Title: Dsp Desmoplakin in Rattus norvegicus

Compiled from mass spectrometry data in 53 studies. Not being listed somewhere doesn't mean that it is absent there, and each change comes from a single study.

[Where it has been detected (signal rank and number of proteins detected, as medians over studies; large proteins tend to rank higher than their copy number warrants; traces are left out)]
• ependymal cells — #12 of 1100 (1 study)
• skin — #37 of 780 (1 study)
• primitive heart tube — #150 of 7100 (1 study)
• heart left ventricle — #140 of 3300 (4 studies, 13 to 460)
• heart — #170 of 4100 (10 studies, middle half 92 to 270)
• left atrium — #270 of 5600 (1 study)
• right atrium — #280 of 5700 (1 study)
• neurointermediate lobe of pituitary — #360 of 7400 (2 studies, 250 to 460)
• right ventricle — #370 of 5300 (1 study)
• saliva — #100 of 360 (1 study)
• cardiomyocyte-neuron co-culture — #280 of 2500 (1 study)
• prostate — #350 of 3900 (1 study)
• left ventricle — #420 of 5400 (1 study)
• cerebrospinal fluid — #180 of 990 (1 study)
• colon — #260 of 1800 (1 study)
• cardiomyocytes — #470 of 4700 (2 studies, 12 to 920)
• submandibular gland — #490 of 4700 (1 study)
• atrial cardiomyocytes — #560 of 4400 (1 study)
• heart primordium — #930 of 7200 (1 study)
• liver — #780 of 3600 (8 studies, middle half 430 to 1200)
• cerebral cortex — #950 of 3900 (1 study)
• cultured neuronal cells — #1600 of 6300 (1 study)
• spinal cord — #1900 of 6000 (2 studies, 730 to 3100)
• lung — #2600 of 7600 (2 studies, 1800 to 3400)
• frontal cortex — #2600 of 6700 (1 study)
• thymus — #2100 of 3800 (1 study)
• kidney — #3400 of 7300 (3 studies, 3300 to 3800)
• lateral septum — #2600 of 3800 (1 study)
• Sertoli cells — #2900 of 4400 (1 study)
• trigeminal ganglion — #3100 of 4800 (1 study)
• NR8383 cells — #3600 of 6000 (1 study)
• glomerulus — #3700 of 6200 (1 study)

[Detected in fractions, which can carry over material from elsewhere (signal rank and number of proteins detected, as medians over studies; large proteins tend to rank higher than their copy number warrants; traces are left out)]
• right ventricle, mitochondria — #170 of 2500 (1 study)
• liver, microsomes — #1100 of 5400 (1 study)

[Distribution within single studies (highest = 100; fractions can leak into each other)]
• testis 100, lung 64, kidney 22

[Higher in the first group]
• 3 h after oleic acid vs before treatment [lung tissue of rats]: 1.6× (n=3)

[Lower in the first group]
• pregnancy (day 18 of gestation) vs non-pregnant [liver of adult female Wistar rats]: 1.8× (n=7)
• Tbx18 transduction vs GFP transduction [neonatal rat ventricular myocytes in culture]: 1.5× (n=5)

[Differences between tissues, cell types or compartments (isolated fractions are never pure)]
• lung vs kidney [Rattus norvegicus]: 2.7× higher (n=4)
• testis vs kidney [Rattus norvegicus]: 3.9× higher (n=4)